**IQGAP1 knockout versus parental human HFE145 gastric epithelial cells**

IQGAP1 was knocked out in immortalized HFE145 gastric epithelial cells, and whole-cell proteomes were compared with those of the parental cells. IQGAP1 is a scaffold protein linking the actin cytoskeleton to signalling. The study reports that its loss alters splicing of the complex I subunit NDUFS4 and reduces complex I activity.

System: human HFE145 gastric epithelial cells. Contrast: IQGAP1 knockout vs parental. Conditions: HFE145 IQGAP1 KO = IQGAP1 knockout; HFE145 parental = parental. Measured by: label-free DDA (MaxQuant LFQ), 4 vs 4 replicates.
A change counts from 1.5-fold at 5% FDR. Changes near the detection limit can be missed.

Of 2075 proteins compared, 11 were higher and 34 lower in “HFE145 IQGAP1 KO” than in “HFE145 parental”.

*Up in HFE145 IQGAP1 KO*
  MCAM Cell surface glycoprotein MUC18; 4.4x, 4/4 agree
  DSG2 Desmoglein-2; 2.7x, 4/4 agree
  GRIPAP1 GRIP1-associated protein 1; 2.3x, 4/4 agree
  SLC4A2 Anion exchange protein 2; 2.1x, 4/4 agree
  BAIAP2 BAR/IMD domain-containing adapter protein 2; 2x, 4/4 agree
  PSMA5 Proteasome subunit alpha type-5; 1.9x, 4/4 agree
  AXL Tyrosine-protein kinase receptor UFO; 1.8x, 4/4 agree
  SARS1 Serine--tRNA ligase, cytoplasmic; 1.8x, 4/4 agree
  YWHAE 14-3-3 protein epsilon; 1.7x, 4/4 agree
  CAPZA1 F-actin-capping protein subunit alpha-1; 1.5x, 4/4 agree

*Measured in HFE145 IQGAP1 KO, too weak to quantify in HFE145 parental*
  SSR3 Translocon-associated protein subunit gamma; 4/4 replicates

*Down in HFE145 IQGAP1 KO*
  IQGAP1 Ras GTPase-activating-like protein IQGAP1; 91x, 4/4 agree
  AK2 Adenylate kinase 2, mitochondrial; 6.2x, 4/4 agree
  ICAM1 Intercellular adhesion molecule 1; 4.6x, 4/4 agree
  SOD2 Superoxide dismutase [Mn], mitochondrial; 4.4x, 4/4 agree
  HLA-B HLA class I histocompatibility antigen, B alpha chain; 4x, 4/4 agree
  STAT1 Signal transducer and activator of transcription 1-alpha/beta; 3.7x, 4/4 agree
  ITPR3 Inositol 1,4,5-trisphosphate-gated calcium channel ITPR3; 3.5x, 4/4 agree
  ATAD1 Outer mitochondrial transmembrane helix translocase; 3.4x, 3/3 agree
  SSBP1 Single-stranded DNA-binding protein, mitochondrial; 3.4x, 4/4 agree
  TNC Tenascin; 3.2x, 4/4 agree
  POR NADPH--cytochrome P450 reductase; 3.2x, 4/4 agree
  ERO1A ERO1-like protein alpha; 3.1x, 4/4 agree
  SLC25A12 Electrogenic aspartate/glutamate antiporter SLC25A12, mitochondrial; 3x, 3/3 agree
  CPT1A Carnitine O-palmitoyltransferase 1, liver isoform; 2.6x, 4/4 agree
  SEMA7A Semaphorin-7A; 2.6x, 3/3 agree
  NAMPT Nicotinamide phosphoribosyltransferase; 2.5x, 4/4 agree
  DPYSL3 Dihydropyrimidinase-related protein 3; 2.4x, 4/4 agree
  MANF Mesencephalic astrocyte-derived neurotrophic factor; 2.3x, 4/4 agree
  ALG1 Chitobiosyldiphosphodolichol beta-mannosyltransferase; 2.3x, 4/4 agree
  DOCK10 Dedicator of cytokinesis protein 10; 2.3x, 4/4 agree
  HLA-C HLA class I histocompatibility antigen, C alpha chain; 2.3x, 4/4 agree
  HMOX2 Heme oxygenase 2; 2.2x, 4/4 agree
  CNTNAP1 Contactin-associated protein 1; 2x, 4/4 agree
  MAN2A1 Alpha-mannosidase 2; 2x, 4/4 agree
  SERPINE1 Plasminogen activator inhibitor 1; 1.9x, 4/4 agree
  CDS2 Phosphatidate cytidylyltransferase 2; 1.9x, 3/3 agree
  SLC30A7 Zinc transporter 7; 1.9x, 4/4 agree
  SEC61A1 Protein transport protein Sec61 subunit alpha isoform 1; 1.7x, 4/4 agree
  APMAP Adipocyte plasma membrane-associated protein; 1.6x, 4/4 agree
  PIGU GPI-anchor transamidase component PIGU; 1.6x, 4/4 agree

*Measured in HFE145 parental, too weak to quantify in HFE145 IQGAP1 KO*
  COX7A2 Cytochrome c oxidase subunit 7A2, mitochondrial; 4/4 replicates
  TAP2 Antigen peptide transporter 2; 4/4 replicates
  NDUFS6 NADH dehydrogenase [ubiquinone] iron-sulfur protein 6, mitochondrial; 4/4 replicates
  NDUFV3 NADH dehydrogenase [ubiquinone] flavoprotein 3, mitochondrial; 4/4 replicates

Many of the decreased proteins are mitochondrial, including AK2, SOD2, SSBP1, SLC25A12 and CPT1A. The complex I subunits NDUFS6 and NDUFV3 and cytochrome c oxidase subunit COX7A2 were not detected in the knockout, in line with the study's complex I findings. Interferon and antigen-presentation proteins (STAT1, HLA-B, HLA-C, TAP2, ICAM1) are also lower, which may partly reflect differences between the knockout clone and its parent rather than IQGAP1 loss itself.